Aqp8 Aquaporin-8, Rattus norvegicus

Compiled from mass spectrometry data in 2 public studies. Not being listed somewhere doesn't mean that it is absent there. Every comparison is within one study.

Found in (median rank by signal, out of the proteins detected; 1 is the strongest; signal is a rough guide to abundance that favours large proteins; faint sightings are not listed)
* testis  #1100 of 4400 (2 studies, 1100 to 1200)

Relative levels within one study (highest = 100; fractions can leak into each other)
* testis 100

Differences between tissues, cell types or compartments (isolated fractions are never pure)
* testis vs kidney [Rattus norvegicus]: quantified only in testis (n=4)